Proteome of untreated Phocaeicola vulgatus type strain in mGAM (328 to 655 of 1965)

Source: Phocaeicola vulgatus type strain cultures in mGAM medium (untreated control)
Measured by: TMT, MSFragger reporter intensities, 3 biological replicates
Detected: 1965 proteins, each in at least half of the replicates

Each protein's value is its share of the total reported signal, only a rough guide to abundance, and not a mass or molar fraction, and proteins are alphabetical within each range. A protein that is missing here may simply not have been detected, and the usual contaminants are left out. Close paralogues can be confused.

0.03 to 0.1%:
araA, L-arabinose isomerase
argF', N-succinylornithine carbamoyltransferase
argH, Argininosuccinate lyase
BVU_0048, Putative exopolyphosphatase-related protein
BVU_0057, N-acetylglucosamine-6-phosphate deacetylase
BVU_0083, UvrABC system protein A
BVU_0085, Glycoside hydrolase family 20, candidate beta-N-acetylhexosaminidase
BVU_0099, Acyl-[acyl-carrier-protein]--UDP-N-acetylglucosamine O-acyltransferase
BVU_0102, Glycoside hydrolase family 29, candidate alpha-L-fucosidase
BVU_0208, DNA topoisomerase (ATP-hydrolyzing)
BVU_0242, Outer membrane protein oprM
BVU_0243, AcrB/AcrD family multidrug resistance protein
BVU_0266, Iron-sulfur cluster carrier protein
BVU_0307, Putative ABC transporter ATP-binding protein
BVU_0325, Electron transfer flavoprotein beta-subunit
BVU_0326, Electron transfer flavoprotein alpha-subunit
BVU_0347, Putative hydrogenase
BVU_0360, Transcriptional regulator of sugar metabolism
BVU_0377, Peptidyl-prolyl cis-trans isomerase
BVU_0395, DUF1566 domain-containing protein
BVU_0425, Peptidyl-prolyl cis-trans isomerase
BVU_0446, Putative RNA-binding protein rbpA
BVU_0505, Putative outer membrane protein, probably involved in nutrient binding
BVU_0618, SusD/RagB family nutrient-binding outer membrane lipoprotein
BVU_0624, Glycoside hydrolase family 92
BVU_0695, Galactowaldenase
BVU_0760, Alcohol dehydrogenase
BVU_0770, O-acetylhomoserine (Thiol)-lyase
BVU_0810, DUF3467 domain-containing protein
BVU_0825, Sigma-54 modulation protein
BVU_0828, Putative aminopeptidase
BVU_0835, Carboxy-terminal processing protease
BVU_0865, DUF6242 domain-containing protein
BVU_0867, Putative outer membrane protein
BVU_0894, adenosylhomocysteine nucleosidase
BVU_0978, 2-oxoglutarate synthase subunit KorB
BVU_0996, DNA-binding protein HU-beta
BVU_1034, Uncharacterized protein
BVU_1054, Putative outer membrane protein, probably involved in nutrient binding
BVU_1055, SusD/RagB family nutrient-binding outer membrane lipoprotein
BVU_1063, Putative LPS biosynthesis related UDP-galactopyranose mutase
BVU_1084, Collagenase
BVU_1093, Putative N6-adenine-specific DNA methylase
BVU_1113, L-aspartate oxidase
BVU_1137, Rubrerythrin
BVU_1154, Tricorn protease homolog
BVU_1163, Putative coenzyme A transferase
BVU_1196, Glycoside hydrolase family 20
BVU_1209, deoxyribose-phosphate aldolase
BVU_1215, Flotillin-like protein
BVU_1237, Carboxy-terminal processing protease
BVU_1251, Putative lactaldehyde reductase
BVU_1261, Putative oxidoreductase
BVU_1302, P-type Ca(2+) transporter
BVU_1333, Tetratricopeptide repeat protein
BVU_1334, Putative TonB-dependent receptor
BVU_1357, ABC transporter permease
BVU_1358, ABC transporter ATP-binding protein
BVU_1392, GatB/YqeY domain-containing protein
BVU_1413, Putative RNA-binding protein
BVU_1432, DUF4369 domain-containing protein
BVU_1435, Putative mannose-1-phosphate guanylyltransferase
BVU_1493, Alkaline phosphatase III
BVU_1597, Lipoprotein
BVU_1602, Purine nucleoside phosphorylase
BVU_1606, Bifunctional fucokinase/L-fucose-1-P-guanylyltransferase
BVU_1626, Adenylosuccinate lyase
BVU_1645, YicC family protein
BVU_1652, Zinc metalloprotease
BVU_1657, Lipoprotein
BVU_1673, Multidrug efflux protein
BVU_1674, Multidrug resistance protein, AcrB/AcrD family
BVU_1681, Hypoxanthine phosphoribosyltransferase
BVU_1688, Outer membrane protein beta-barrel domain-containing protein
BVU_1765, Alanine racemase
BVU_1819, Aminoglycoside phosphotransferase domain-containing protein
BVU_1828, PSP1 C-terminal domain-containing protein
BVU_1840, Putative outer membrane protein, probably involved in nutrient binding
BVU_1843, Putative outer membrane protein, probably involved in nutrient binding
BVU_1847, Putative outer membrane protein, probably involved in nutrient binding
BVU_1886, Thioredoxin
BVU_1911, GTP pyrophosphokinase
BVU_1927, Aminoacyl-histidine dipeptidase
BVU_1944, Biopolymer transporter ExbD
BVU_1975, Pyruvate carboxylase subunit B
BVU_1993, Flavoprotein
BVU_2020, Putative outer membrane protein, probably involved in nutrient binding
BVU_2032, ABC transporter ATP-binding protein
BVU_2050, Putative aspartokinase I-homoserine dehydrogenase
BVU_2057, Outer membrane vitamin B12 receptor protein
BVU_2066, Putative aminotransferase
BVU_2069, Glycoside hydrolase family 84
BVU_2198, DUF4091 domain-containing protein
BVU_2209, Glycoside hydrolase family 20, candidate beta-N-acetylhexosaminidase
BVU_2252, Dipeptidyl-peptidase
BVU_2316, DUF4468 domain-containing protein
BVU_2327, Aldose 1-epimerase
BVU_2340, DUF4890 domain-containing protein
BVU_2378, Putative bacterioferritin co-migratory protein
BVU_2439, tryptophan synthase
BVU_2490, LTD domain-containing protein
BVU_2519, NigD-like protein
BVU_2528, Methionine synthase
BVU_2538, LemA family protein
BVU_2551, Putative outer membrane protein, probably involved in nutrient binding
BVU_2564, Putative outer membrane protein
BVU_2597, Glycosyltransferase family 2
BVU_2624, Carboxy-terminal processing protease
BVU_2627, Putative peptidyl-dipeptidase
BVU_2712, Histone H1
BVU_2721, Riboflavin synthase alpha chain
BVU_2728, TonB-dependent outer membrane receptor
BVU_2738, RNA polymerase sigma factor rpoD
BVU_2751, DUF5017 domain-containing protein
BVU_2774, 4-alpha-glucanotransferase
BVU_2890, tRNA/rRNA methyltransferase
BVU_2893, DNA Pol III epsilon chain
BVU_2894, Beta sliding clamp
BVU_2895, DUF3127 domain-containing protein
BVU_2896, DUF4270 domain-containing protein
BVU_2934, Endoribonuclease L-PSP, putative
BVU_3012, Putative ATPase involved in DNA repair
BVU_3019, glycine dehydrogenase (aminomethyl-transferring)
BVU_3027, Putative long-chain-fatty-acid-CoA ligase
BVU_3041, Outer membrane lipoprotein BamD-like domain-containing protein
BVU_3042, DNA-directed RNA polymerase subunit omega
BVU_3055, 2-dehydro-3-deoxygluconokinase
BVU_3056, Putative gluconate aldolase
BVU_3105, Oxygen-sensitive ribonucleoside-triphosphate reductase
BVU_3110, Putative iron transport-related exported protein
BVU_3154, UDP-glucose 6-dehydrogenase
BVU_3191, BACON domain-containing protein
BVU_3224, Agmatine deiminase
BVU_3243, DUF1015 domain-containing protein
BVU_3269, Two-component system response regulator
BVU_3278, Competence-damage inducible protein
BVU_3286, DUF58 domain-containing protein
BVU_3299, Negative regulator of genetic competence
BVU_3336, peptidoglycan glycosyltransferase
BVU_3343, Outer membrane protein, OmpA family
BVU_3355, Prolyl oligopeptidase family protein
BVU_3356, Pseudouridine synthase
BVU_3357, RNA methyltransferase
BVU_3510, Glycosyltransferase family 35, candidate alpha-glucan phosphorylase
BVU_3546, Thiamine biosynthesis protein ThiH
BVU_3649, Purine nucleoside phosphorylase II
BVU_3805, Dipeptidase
BVU_3814, L-selectin
BVU_3820, Preprotein translocase subunit YajC
BVU_3822, DUF3276 family protein
BVU_3830, Amidophosphoribosyltransferase
BVU_3865, Aspartate aminotransferase
BVU_3869, Putative dihydroorotate dehydrogenase
BVU_3870, Putative long-chain-fatty-acid--CoA ligase
BVU_3880, Aspartate ammonia-lyase
BVU_3949, Glucose-1-phosphate thymidylyltransferase
BVU_3989, Malonyl CoA-acyl carrier protein transacylase
BVU_3991, Glycoside hydrolase family 13, candidate alpha-glycosidase
BVU_4071, Tricorn protease homolog
BVU_4086, YtxH domain-containing protein
BVU_4103, Ribonuclease G
BVU_4125, AcrB/D/F family transporter
BVU_4133, N-acetylglucosamine-6-phosphate deacetylase
BVU_4135, Glycoside hydrolase family 92
BVU_4136, Glycoside hydrolase family 20, candidate beta-N-acetylhexosaminidase
BVU_4139, Glycoside hydrolase family 2
BVU_4145, Putative outer membrane protein, probably involved in nutrient binding
BVU_4189, TonB-dependent outer membrane receptor
clpB, Chaperone protein ClpB
clpP, ATP-dependent Clp protease proteolytic subunit
cysD, Sulfate adenylyltransferase subunit 2
ddl, D-alanine--D-alanine ligase
der, GTPase Der
era, GTPase Era
fbp, Fructose-1,6-bisphosphatase class 3
fhs, Formate--tetrahydrofolate ligase
floA, Flotillin-like protein FloA
fmt, Methionyl-tRNA formyltransferase
folD, Bifunctional protein FolD
ftsA, Cell division protein FtsA
ftsH, ATP-dependent zinc metalloprotease FtsH
ftsY, Signal recognition particle receptor FtsY
gcvT, Aminomethyltransferase
glaB1, Alpha-1,3-galactosidase B
glsB, Glycine N(alpha)-acyltransferase
groES, Co-chaperonin GroES
grpE, Protein GrpE
ilvD, Dihydroxy-acid dehydratase
ispE, 4-diphosphocytidyl-2-C-methyl-D-erythritol kinase
leuA, 2-isopropylmalate synthase
luxS, S-ribosylhomocysteine lyase
lysA, Diaminopimelate decarboxylase
menB, 1,4-dihydroxy-2-naphthoyl-CoA synthase
mreB, Cell shape-determining protein MreB
murC, UDP-N-acetylmuramate--L-alanine ligase
murD, UDP-N-acetylmuramoylalanine--D-glutamate ligase
murE, UDP-N-acetylmuramoyl-L-alanyl-D-glutamate--2,6-diaminopimelate ligase
murG, UDP-N-acetylglucosamine--N-acetylmuramyl-(pentapeptide) pyrophosphoryl-undecaprenol N-acetylglucosamine transferase
mutL, DNA mismatch repair protein MutL
mutS, DNA mismatch repair protein MutS
nadA, Quinolinate synthase
nuoB, NADH-quinone oxidoreductase subunit B
panB, 3-methyl-2-oxobutanoate hydroxymethyltransferase
pheS, Phenylalanine--tRNA ligase alpha subunit
polA, DNA polymerase I
prfA, Peptide chain release factor 1
prfC, Peptide chain release factor 3
pyrB, Aspartate carbamoyltransferase catalytic subunit
pyrD, Dihydroorotate dehydrogenase B (NAD(+)), catalytic subunit
pyrF, Orotidine 5'-phosphate decarboxylase
pyrH, Uridylate kinase
pyrK, Dihydroorotate dehydrogenase B (NAD(+)), electron transfer subunit
queA, S-adenosylmethionine:tRNA ribosyltransferase-isomerase
rhaA, L-rhamnose isomerase
ribBA, Riboflavin biosynthesis protein RibBA
rnfB, Ion-translocating oxidoreductase complex subunit B
rpmH, Large ribosomal subunit protein bL34
rpsN, Small ribosomal subunit protein uS14
rpsT, Small ribosomal subunit protein bS20
secY, Protein translocase subunit SecY
serC, Phosphoserine aminotransferase
speA, Biosynthetic arginine decarboxylase
thiE, Thiamine-phosphate synthase
thiL, Thiamine-monophosphate kinase
uxaB, Altronate oxidoreductase
xylA, Xylose isomerase
ychF, Ribosome-binding ATPase YchF

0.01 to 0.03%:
asnA, Aspartate--ammonia ligase
atpF, ATP synthase subunit b
atpH, ATP synthase subunit delta
BVU_0008, Putative Fe-S oxidoreductase
BVU_0075, dTDP-4-dehydrorhamnose reductase
BVU_0195, Membrane fusion efflux protein
BVU_0200, Putative alcohol dehydrogenase
BVU_0248, Outer membrane protein beta-barrel domain-containing protein
BVU_0257, Chromosome segregation protein SMC
BVU_0260, RND efflux pump membrane fusion protein barrel-sandwich domain-containing protein
BVU_0265, TonB
BVU_0315, Putative two-component system sensor histidine kinase
BVU_0331, Putative DNA mismatch repair protein
BVU_0414, Major outer membrane protein OmpA
BVU_0469, Putative peptidase
BVU_0506, Putative outer membrane protein, probably involved in nutrient binding
BVU_0555, Glycoside hydrolase family 92
BVU_0560, SusD/RagB family nutrient-binding outer membrane lipoprotein
BVU_0598, Rhamnulose-1-phosphate aldolase
BVU_0616, DUF1735 domain-containing protein
BVU_0628, Glycoside hydrolase family 92
BVU_0671, DUF262 domain-containing protein
BVU_0672, DUF3696 domain-containing protein
BVU_0859, SRPBCC family protein
BVU_0866, Isoprenyl transferase
BVU_0868, Putative outer membrane protein
BVU_0977, Uracil phosphoribosyltransferase
BVU_0992, Peptidyl-dipeptidase
BVU_1072, ABC transporter ATP-binding protein
BVU_1099, DUF4988 domain-containing protein
BVU_1206, DUF3836 domain-containing protein
BVU_1234, N-acetyltransferase
BVU_1235, DNA topoisomerase (ATP-hydrolyzing)
BVU_1257, Dihydrodipicolinate reductase
BVU_1258, signal peptidase I
BVU_1268, Glycoside hydrolase family 95
BVU_1271, Putative sugar isomerase
BVU_1317, Leucine aminopeptidase
BVU_1319, Phosphate butyryltransferase
BVU_1359, SUF system FeS cluster assembly SufBD N-terminal domain-containing protein
BVU_1423, Putative Na+-dependent phosphate transporter
BVU_1464, Lipoyl-binding domain-containing protein
BVU_1476, 3-deoxy-D-manno-octulosonic acid transferase
BVU_1604, Protease IV
BVU_1647, DUF4290 domain-containing protein
BVU_1818, Dipeptidyl peptidase IV
BVU_1852, Putative outer membrane protein, probably involved in nutrient binding
BVU_1865, Aminopeptidase
BVU_1914, Putative chromosome partitioning protein ParB
BVU_2071, Single-stranded-DNA-specific exonuclease RecJ
BVU_2243, Amidinotransferase
BVU_2258, Dihydroorotase
BVU_2311, Ketoisovalerate oxidoreductase subunit VorA
BVU_2433, Glycoside hydrolase family 29, candidate alpha-L-fucosidase
BVU_2460, Lipoprotein
BVU_2489, Biotin carboxyl carrier protein
BVU_2600, 4-hydroxythreonine-4-phosphate dehydrogenase
BVU_2759, DUF1573 domain-containing protein
BVU_2761, GTP pyrophosphokinase
BVU_2775, Glycosyltransferase family 4
BVU_2904, Putative RNA-binding protein
BVU_2939, Putative ATP-binding component of ABC transporter
BVU_3020, Putative metallo-beta-lactamase
BVU_3045, LysM-repeat domain-containing protein
BVU_3046, Excinuclease ABC subunit A
BVU_3057, Peptidase
BVU_3097, Ribonucleoside-diphosphate reductase subunit beta
BVU_3157, ATP-dependent RNA helicase
BVU_3223, Beta-ureidopropionase
BVU_3246, Putative RNA-binding protein
BVU_3289, Aerotolerance-related membrane protein
BVU_3547, Molybdopterin biosynthesis protein
BVU_3562, V-type ATP synthase subunit I
BVU_3563, V-type ATP synthase subunit D
BVU_3567, V-type ATP synthase subunit E
BVU_3580, Transcriptional regulator
BVU_3626, FtsK/SpoIIIE family cell division protein
BVU_3782, Acriflavine resistance protein A
BVU_3783, Putative aminoglycoside efflux pump
BVU_3861, ABM domain-containing protein
BVU_3875, Aminopeptidase
BVU_3910, Glycerate dehydrogenase
BVU_3947, Mannose-1-phosphate guanylyltransferase
BVU_4100, Single-stranded DNA-binding protein
BVU_4116, Putative xylose repressor
cmk, Cytidylate kinase
cutC, PF03932 family protein CutC
cysN, Sulfate adenylyltransferase subunit 1
dapA, 4-hydroxy-tetrahydrodipicolinate synthase
dxr, 1-deoxy-D-xylulose 5-phosphate reductoisomerase
hflX, GTPase HflX
lepA, Elongation factor 4
lipB, Octanoyltransferase
lpxD, UDP-3-O-acylglucosamine N-acyltransferase
map, Methionine aminopeptidase
murF, UDP-N-acetylmuramoyl-tripeptide--D-alanyl-D-alanine ligase
nusG, Transcription termination/antitermination protein NusG
panC, Pantothenate synthetase
rbfA, Ribosome-binding factor A
rimP, Ribosome maturation factor RimP
trmB, tRNA (guanine-N(7)-)-methyltransferase